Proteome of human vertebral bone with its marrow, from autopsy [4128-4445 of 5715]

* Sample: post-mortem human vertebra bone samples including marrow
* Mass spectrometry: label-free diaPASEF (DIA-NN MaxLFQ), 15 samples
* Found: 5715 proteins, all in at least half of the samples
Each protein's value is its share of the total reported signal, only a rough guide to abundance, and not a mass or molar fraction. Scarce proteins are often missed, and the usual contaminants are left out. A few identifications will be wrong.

gene_name,protein,amount (ppm),seen_in
GCC1,GRIP and coiled-coil domain-containing protein 1,19,15/15
TBCEL,Tubulin-specific chaperone cofactor E-like protein,19,15/15
TONSL,Tonsoku-like protein,19,12/15
DIMT1,Dimethyladenosine transferase,19,15/15
TRRAP,Transformation/transcription domain-associated protein,19,14/15
RRP8,Ribosomal RNA-processing protein 8,19,14/15
IRGQ,Immunity-related GTPase family Q protein,19,13/15
UBE4A,Ubiquitin conjugation factor E4 A,19,15/15
ARMC10,Armadillo repeat-containing protein 10,19,14/15
MMUT,"Methylmalonyl-CoA mutase, mitochondrial",19,15/15
NAT1,Arylamine N-acetyltransferase 1,19,15/15
LARS2,"Leucine--tRNA ligase, mitochondrial",19,14/15
NDRG3,Protein NDRG3,19,12/15
HNRNPLL,Heterogeneous nuclear ribonucleoprotein L-like,19,15/15
PLAUR,Urokinase plasminogen activator surface receptor,19,14/15
YME1L1,ATP-dependent zinc metalloprotease YME1L1,19,14/15
CRACR2A,EF-hand calcium-binding domain-containing protein 4B,19,15/15
GET4,Golgi to ER traffic protein 4 homolog,19,15/15
PPIL4,Peptidyl-prolyl cis-trans isomerase-like 4,19,15/15
PPP1R12C,Protein phosphatase 1 regulatory subunit 12C,19,15/15
GATAD2A,Transcriptional repressor p66-alpha,19,15/15
CFL2,Cofilin-2,19,13/15
ABI3BP,Target of Nesh-SH3,19,12/15
SYAP1,Synapse-associated protein 1,19,14/15
HERC4,Probable E3 ubiquitin-protein ligase HERC4,19,15/15
CDC123,Translation initiation factor eIF2 assembly protein,19,14/15
MTX1,Metaxin-1,19,15/15
DENND10,DENN domain-containing protein 10,19,14/15
SPTLC2,Serine palmitoyltransferase 2,19,15/15
BAZ2A,Bromodomain adjacent to zinc finger domain protein 2A,19,14/15
MRPL1,Large ribosomal subunit protein uL1m,19,15/15
PALS2,Protein PALS2,19,14/15
STX18,Syntaxin-18,19,14/15
ECHDC3,"Enoyl-CoA hydratase domain-containing protein 3, mitochondrial",19,14/15
FUT8,"Alpha-(1,6)-fucosyltransferase",19,15/15
ACY1,Aminoacylase-1,19,15/15
OSTM1,Osteopetrosis-associated transmembrane protein 1,19,14/15
GPX7,Glutathione peroxidase 7,19,15/15
NAGLU,Alpha-N-acetylglucosaminidase,19,14/15
ACACA,Acetyl-CoA carboxylase 1,19,15/15
BCAT2,"Branched-chain-amino-acid aminotransferase, mitochondrial",19,15/15
IKBKB,Inhibitor of nuclear factor kappa-B kinase subunit beta,19,15/15
MZT2B/MZT2A,Mitotic-spindle organizing protein 2B,19,14/15
MTARC1,Mitochondrial amidoxime-reducing component 1,19,15/15
NUP188,Nucleoporin NUP188,19,15/15
DCTN4,Dynactin subunit 4,19,15/15
MRPL41,Large ribosomal subunit protein mL41,19,14/15
ZFYVE26,Zinc finger FYVE domain-containing protein 26,19,12/15
PRKAB1,5'-AMP-activated protein kinase subunit beta-1,19,15/15
HSPA4L,Heat shock 70 kDa protein 4L,19,15/15
RAB33A/RAB33B,Ras-related protein Rab-33A,19,14/15
LYSMD2,LysM and putative peptidoglycan-binding domain-containing protein 2,19,14/15
IKBKG,NF-kappa-B essential modulator,19,15/15
C1QA,Complement C1q subcomponent subunit A,19,15/15
RUSF1,RUS family member 1,19,13/15
PRAM1,PML-RARA-regulated adapter molecule 1,19,15/15
MRPL9,Large ribosomal subunit protein bL9m,19,14/15
LIN7A,Protein lin-7 homolog A,19,13/15
CERS2,Ceramide synthase 2,19,11/15
RPTOR,Regulatory-associated protein of mTOR,19,12/15
MTHFD1L,"Monofunctional C1-tetrahydrofolate synthase, mitochondrial",19,14/15
MRPL27,Large ribosomal subunit protein bL27m,18,13/15
YBX3,Y-box-binding protein 3,18,14/15
SELENOO,"Protein adenylyltransferase SelO, mitochondrial",18,15/15
TRAPPC9,Trafficking protein particle complex subunit 9,18,15/15
CIAO2B,Cytosolic iron-sulfur assembly component 2B,18,11/15
FAM50A,Protein FAM50A,18,15/15
C4BPB,C4b-binding protein beta chain,18,14/15
RAVER1,Ribonucleoprotein PTB-binding 1,18,15/15
INPP5B,"Type II inositol 1,4,5-trisphosphate 5-phosphatase",18,15/15
GIMAP8,GTPase IMAP family member 8,18,15/15
RAB24,Ras-related protein Rab-24,18,15/15
PCNT,Pericentrin,18,15/15
ISCU,Iron-sulfur cluster assembly enzyme ISCU,18,13/15
MRPL28,Large ribosomal subunit protein bL28m,18,14/15
CENPX,Centromere protein X,18,13/15
PANK4,4'-phosphopantetheine phosphatase,18,15/15
CDC16,Cell division cycle protein 16 homolog,18,14/15
POMP,Proteasome maturation protein,18,14/15
ACTR10,Actin-related protein 10,18,15/15
WDR55,WD repeat-containing protein 55,18,15/15
LANCL2,LanC-like protein 2,18,15/15
CAMKK2,Calcium/calmodulin-dependent protein kinase kinase 2,18,14/15
CNOT11,CCR4-NOT transcription complex subunit 11,18,12/15
POLE4,DNA polymerase epsilon subunit 4,18,14/15
SLC12A9,Solute carrier family 12 member 9,18,14/15
CDK4,Cyclin-dependent kinase 4,18,12/15
MRPL4,Large ribosomal subunit protein uL4m,18,14/15
KYAT1,Kynurenine--oxoglutarate transaminase 1,18,12/15
TSPAN14,Tetraspanin-14,18,14/15
TRAM1,Translocating chain-associated membrane protein 1,18,13/15
PARP12,Protein mono-ADP-ribosyltransferase PARP12,18,15/15
RCL1,RNA 3'-terminal phosphate cyclase-like protein,18,13/15
GSK3B,Glycogen synthase kinase-3 beta,18,13/15
USP8,Ubiquitin carboxyl-terminal hydrolase 8,18,15/15
SYNGR1,Synaptogyrin-1,18,14/15
SLC43A3,Equilibrative nucleobase transporter 1,18,12/15
ZEB2,Zinc finger E-box-binding homeobox 2,18,13/15
TBK1,Serine/threonine-protein kinase TBK1,18,15/15
HAUS6,HAUS augmin-like complex subunit 6,18,10/15
SRA1,Steroid receptor RNA activator 1,18,15/15
FCHSD1,F-BAR and double SH3 domains protein 1,18,12/15
LSM14A,Protein LSM14 homolog A,18,15/15
CTCF,Transcriptional repressor CTCF,18,15/15
APPL2,DCC-interacting protein 13-beta,18,14/15
HSBP1,Heat shock factor-binding protein 1,18,13/15
RASA2,Ras GTPase-activating protein 2,18,15/15
WDR33,pre-mRNA 3' end processing protein WDR33,18,14/15
COG4,Conserved oligomeric Golgi complex subunit 4,18,14/15
DNAJC17,DnaJ homolog subfamily C member 17,18,15/15
TRAFD1,TRAF-type zinc finger domain-containing protein 1,18,15/15
TMTC3,Protein O-mannosyl-transferase TMTC3,18,15/15
ALAS2,"5-aminolevulinate synthase, erythroid-specific, mitochondrial",18,13/15
PTGR2,Prostaglandin reductase 2,18,15/15
ADNP,Activity-dependent neuroprotector homeobox protein,18,12/15
KCMF1,E3 ubiquitin-protein ligase KCMF1,18,15/15
ALG11,"GDP-Man:Man(3)GlcNAc(2)-PP-Dol alpha-1,2-mannosyltransferase",18,15/15
VPS52,Vacuolar protein sorting-associated protein 52 homolog,18,15/15
SCRN3,Secernin-3,18,15/15
MTOR,Serine/threonine-protein kinase mTOR,18,15/15
AP1S1,AP-1 complex subunit sigma-1A,18,14/15
NEK7,Serine/threonine-protein kinase Nek7,18,11/15
DHTKD1,2-oxoadipate dehydrogenase complex component E1,18,14/15
CBX1,Chromobox protein homolog 1,18,15/15
RSBN1L,Lysine-specific demethylase RSBN1L,18,14/15
FANCD2,Fanconi anemia group D2 protein,18,15/15
NBAS,NBAS subunit of NRZ tethering complex,18,15/15
NECTIN2,Nectin-2,18,14/15
LGALS8,Galectin-8,18,15/15
SHTN1,Shootin-1,18,14/15
HMG20A,High mobility group protein 20A,18,15/15
TLCD4,TLC domain-containing protein 4,18,14/15
STXBP1,Syntaxin-binding protein 1,18,15/15
EMC7,Endoplasmic reticulum membrane protein complex subunit 7,18,15/15
FANCI,Fanconi anemia group I protein,18,15/15
ERMAP,Erythroid membrane-associated protein,18,14/15
RMC1,Regulator of MON1-CCZ1 complex,18,14/15
PNPLA2,Patatin-like phospholipase domain-containing protein 2,18,15/15
PDP1,"[Pyruvate dehydrogenase [acetyl-transferring]]-phosphatase 1, mitochondrial",18,13/15
MRPL55,Large ribosomal subunit protein mL55,18,14/15
CDK7,Cyclin-dependent kinase 7,18,15/15
LRSAM1,E3 ubiquitin-protein ligase LRSAM1,18,15/15
TBL3,Transducin beta-like protein 3,18,15/15
ADI1,Acireductone dioxygenase,18,15/15
POLD2,DNA polymerase delta subunit 2,18,12/15
ABCA8,ABC-type organic anion transporter ABCA8,18,14/15
CLASP2/CLASP1,CLIP-associating protein 2,18,15/15
RETSAT,"All-trans-retinol 13,14-reductase",18,15/15
RASA4B/RASA4,Ras GTPase-activating protein 4B,18,12/15
KIF13B,Kinesin-like protein KIF13B,18,15/15
PYCR3,Pyrroline-5-carboxylate reductase 3,18,15/15
WDR43,WD repeat-containing protein 43,18,15/15
MED1,Mediator of RNA polymerase II transcription subunit 1,18,14/15
COMMD6,COMM domain-containing protein 6,18,12/15
ATP11C/ATP11B,Phospholipid-transporting ATPase IG,18,11/15
DCAF8,DDB1- and CUL4-associated factor 8,18,15/15
CD101,Immunoglobulin superfamily member 2,18,14/15
GPSM3,G-protein-signaling modulator 3,18,14/15
INTS11,Integrator complex subunit 11,18,15/15
COG3,Conserved oligomeric Golgi complex subunit 3,18,15/15
TRMT2A,tRNA (uracil-5-)-methyltransferase homolog A,18,15/15
TERF2,Telomeric repeat-binding factor 2,18,15/15
TACO1,Translational activator of cytochrome c oxidase 1,18,14/15
SMAD2,Mothers against decapentaplegic homolog 2,18,14/15
NATD1,Protein NATD1,18,13/15
HAAO,"3-hydroxyanthranilate 3,4-dioxygenase",17,15/15
TMBIM6,Bax inhibitor 1,17,15/15
INPP5K,Inositol polyphosphate 5-phosphatase K,17,15/15
RMND5A,E3 ubiquitin-protein transferase RMND5A,17,14/15
PTPRCAP,Protein tyrosine phosphatase receptor type C-associated protein,17,14/15
POLR2J/POLR2J2/POLR2J3,DNA-directed RNA polymerase II subunit RPB11-a,17,15/15
CRADD,Death domain-containing protein CRADD,17,15/15
PAPOLA,Poly(A) polymerase alpha,17,15/15
NDUFAF2,NADH dehydrogenase [ubiquinone] 1 alpha subcomplex assembly factor 2,17,15/15
NXF1,Nuclear RNA export factor 1,17,15/15
NUMBL,Numb-like protein,17,12/15
SLTM,SAFB-like transcription modulator,17,14/15
PHF8,Histone lysine demethylase PHF8,17,11/15
GSPT2,Eukaryotic peptide chain release factor GTP-binding subunit ERF3B,17,14/15
METTL26,Methyltransferase-like 26,17,15/15
WDR11,WD repeat-containing protein 11,17,14/15
BIRC6,Dual E2 ubiquitin-conjugating enzyme/E3 ubiquitin-protein ligase BIRC6,17,15/15
RGS14,Regulator of G-protein signaling 14,17,14/15
HSDL1,Inactive hydroxysteroid dehydrogenase-like protein 1,17,13/15
LACTB,"Serine beta-lactamase-like protein LACTB, mitochondrial",17,14/15
PARN,Poly(A)-specific ribonuclease PARN,17,14/15
SLC12A6,Solute carrier family 12 member 6,17,15/15
RNF181,E3 ubiquitin-protein ligase RNF181,17,14/15
DNASE2,Deoxyribonuclease-2-alpha,17,14/15
STX6,Syntaxin-6,17,15/15
RTF2,Replication termination factor 2,17,15/15
TGS1,Trimethylguanosine synthase,17,14/15
BTAF1,TATA-binding protein-associated factor 172,17,14/15
QPCTL,Glutaminyl-peptide cyclotransferase-like protein,17,13/15
TARS2,"Threonine--tRNA ligase, mitochondrial",17,12/15
DHX16,Pre-mRNA-splicing factor ATP-dependent RNA helicase DHX16,17,15/15
BCAS3,BCAS3 microtubule associated cell migration factor,17,14/15
CYP20A1,Cytochrome P450 20A1,17,15/15
TP53BP1,TP53-binding protein 1,17,14/15
VKORC1,Vitamin K epoxide reductase complex subunit 1,17,15/15
F9,Coagulation factor IX,17,11/15
SIRT5,"NAD-dependent protein deacylase sirtuin-5, mitochondrial",17,14/15
PTPN22,Tyrosine-protein phosphatase non-receptor type 22,17,11/15
BPHL,Serine hydrolase BPHL,17,14/15
SNRNP27,U4/U6.U5 small nuclear ribonucleoprotein 27 kDa protein,17,15/15
MRPL21,Large ribosomal subunit protein bL21m,17,15/15
TAF15,TATA-binding protein-associated factor 2N,17,14/15
MGST3,"Glutathione S-transferase 3, mitochondrial",17,15/15
IGKV1-17,Immunoglobulin kappa variable 1-17,17,12/15
MRPS12,Small ribosomal subunit protein uS12m,17,13/15
IRF2BP1,Interferon regulatory factor 2-binding protein 1,17,13/15
CD109,CD109 antigen,17,15/15
BCAP29,B-cell receptor-associated protein 29,17,15/15
ERI1,3'-5' exoribonuclease 1,17,11/15
CEP135,Centrosomal protein of 135 kDa,17,12/15
SF3B5,Splicing factor 3B subunit 5,17,15/15
FUT4,"Alpha-(1,3)-fucosyltransferase 4",17,13/15
SIRPB1,Signal-regulatory protein beta-1,17,14/15
PFKFB1,"6-phosphofructo-2-kinase/fructose-2,6-bisphosphatase 1",17,15/15
UXS1,UDP-glucuronic acid decarboxylase 1,17,14/15
AGO1,Protein argonaute-1,17,12/15
LGALSL,Galectin-related protein,17,15/15
NCAPG2,Condensin-2 complex subunit G2,17,15/15
NT5DC1,5'-nucleotidase domain-containing protein 1,17,15/15
IRAK3,Interleukin-1 receptor-associated kinase 3,17,15/15
CSF1R,Macrophage colony-stimulating factor 1 receptor,17,12/15
LPCAT1,Lysophosphatidylcholine acyltransferase 1,17,15/15
MED10,Mediator of RNA polymerase II transcription subunit 10,17,11/15
SRGAP2,SLIT-ROBO Rho GTPase-activating protein 2,17,14/15
AFG2B,ATPase family gene 2 protein homolog B,17,14/15
SERPINB2,Plasminogen activator inhibitor 2,17,13/15
OSCAR,Osteoclast-associated immunoglobulin-like receptor,17,11/15
DHX38,Pre-mRNA-splicing factor ATP-dependent RNA helicase PRP16,17,15/15
PASK,PAS domain-containing serine/threonine-protein kinase,17,15/15
SETD3,Actin-histidine N-methyltransferase,17,13/15
ITSN1,Intersectin-1,17,15/15
INPPL1,"Phosphatidylinositol 3,4,5-trisphosphate 5-phosphatase 2",17,14/15
GGT1,Glutathione hydrolase 1 proenzyme,17,13/15
RNF13,E3 ubiquitin-protein ligase RNF13,17,12/15
CIAO3,Cytosolic iron-sulfur assembly component 3,17,14/15
SHOC2,Leucine-rich repeat protein SHOC-2,17,15/15
RASA3,Ras GTPase-activating protein 3,17,14/15
SEMA4A,Semaphorin-4A,17,14/15
LIG4,DNA ligase 4,17,12/15
ATM,Serine-protein kinase ATM,17,15/15
PELP1,"Proline-, glutamic acid- and leucine-rich protein 1",17,14/15
NCK2,Cytoplasmic protein NCK2,17,14/15
TRMT6,tRNA (adenine(58)-N(1))-methyltransferase non-catalytic subunit TRM6,17,14/15
SYDE2,Rho GTPase-activating protein SYDE2,17,14/15
PTPN7,Tyrosine-protein phosphatase non-receptor type 7,17,14/15
PEX19,Peroxisomal biogenesis factor 19,17,14/15
STRIP1,Striatin-interacting protein 1,17,13/15
RBM42,RNA-binding protein 42,17,13/15
LCK,Tyrosine-protein kinase Lck,17,15/15
NMD3,60S ribosomal export protein NMD3,17,13/15
PHPT1,14 kDa phosphohistidine phosphatase,16,14/15
BTF3,Transcription factor BTF3,16,13/15
DDX49,Probable ATP-dependent RNA helicase DDX49,16,14/15
LZTFL1,Leucine zipper transcription factor-like protein 1,16,14/15
MIA3,Transport and Golgi organization protein 1 homolog,16,15/15
CCM2,Cerebral cavernous malformations 2 protein,16,15/15
HELLS,Lymphoid-specific helicase,16,13/15
WDR45,WD repeat domain phosphoinositide-interacting protein 4,16,12/15
MTRES1,Mitochondrial transcription rescue factor 1,16,14/15
TM9SF1,Transmembrane 9 superfamily member 1,16,8/15
CERS4,Ceramide synthase 4,16,10/15
SELENOP,Selenoprotein P,16,13/15
LPIN2,Phosphatidate phosphatase LPIN2,16,15/15
ISOC2,Isochorismatase domain-containing protein 2,16,14/15
GTF2A2,Transcription initiation factor IIA subunit 2,16,15/15
CD180,CD180 antigen,16,13/15
ALG6,"Dolichyl pyrophosphate Man9GlcNAc2 alpha-1,3-glucosyltransferase",16,14/15
SIGLEC9,Sialic acid-binding Ig-like lectin 9,16,9/15
DCAF6,DDB1- and CUL4-associated factor 6,16,14/15
WDR48,WD repeat-containing protein 48,16,15/15
PIR,Pirin,16,15/15
WDR13,WD repeat-containing protein 13,16,13/15
USF1,Upstream stimulatory factor 1,16,15/15
GRSF1,G-rich sequence factor 1,16,13/15
BNIP3L,BCL2/adenovirus E1B 19 kDa protein-interacting protein 3-like,16,15/15
CSNK1G3,Casein kinase I isoform gamma-3,16,15/15
OSBPL11,Oxysterol-binding protein-related protein 11,16,15/15
BCAS2,Pre-mRNA-splicing factor SPF27,16,15/15
DYRK1A,Dual specificity tyrosine-phosphorylation-regulated kinase 1A,16,15/15
MPHOSPH8,M-phase phosphoprotein 8,16,12/15
RPS6KA5,Ribosomal protein S6 kinase alpha-5,16,12/15
MEPCE,7SK snRNA methylphosphate capping enzyme,16,12/15
FCGR1A,High affinity immunoglobulin gamma Fc receptor I,16,15/15
FBXO4,F-box only protein 4,16,15/15
AGPAT5,1-acyl-sn-glycerol-3-phosphate acyltransferase epsilon,16,14/15
YBX1,Y-box-binding protein 1,16,14/15
ZC3HC1,Zinc finger C3HC-type protein 1,16,15/15
GOLGB1,Golgin subfamily B member 1,16,15/15
MPHOSPH10,U3 small nucleolar ribonucleoprotein protein MPP10,16,11/15
PECR,Peroxisomal trans-2-enoyl-CoA reductase,16,14/15
VPS39,Vam6/Vps39-like protein,16,15/15
MROH1,Maestro heat-like repeat-containing protein family member 1,16,15/15
RBCK1,RanBP-type and C3HC4-type zinc finger-containing protein 1,16,14/15
PSD4,PH and SEC7 domain-containing protein 4,16,15/15
GINS2,DNA replication complex GINS protein PSF2,16,14/15
MARCKS,Myristoylated alanine-rich C-kinase substrate,16,14/15
EED,Polycomb protein EED,16,15/15
FAM120B,Constitutive coactivator of peroxisome proliferator-activated receptor gamma,16,13/15
MYO5A,Unconventional myosin-Va,16,14/15
EOGT,EGF domain-specific O-linked N-acetylglucosamine transferase,16,14/15
SP3,Transcription factor Sp3,16,14/15
TLE3/TLE4,Transducin-like enhancer protein 3,16,15/15
IFIT2,Interferon-induced protein with tetratricopeptide repeats 2,16,14/15
PPP1R3D,Protein phosphatase 1 regulatory subunit 3D,16,13/15
DTX3L,E3 ubiquitin-protein ligase DTX3L,16,15/15
ERCC2,General transcription and DNA repair factor IIH helicase subunit XPD,16,10/15
TSEN34,tRNA-splicing endonuclease subunit Sen34,16,8/15
HDAC4,Histone deacetylase 4,16,13/15
TSC22D4,TSC22 domain family protein 4,16,14/15
WFS1,Wolframin,16,12/15
UBE2Z,Ubiquitin-conjugating enzyme E2 Z,16,15/15
IGHD,Immunoglobulin heavy constant delta,16,12/15
CD2AP,CD2-associated protein,16,14/15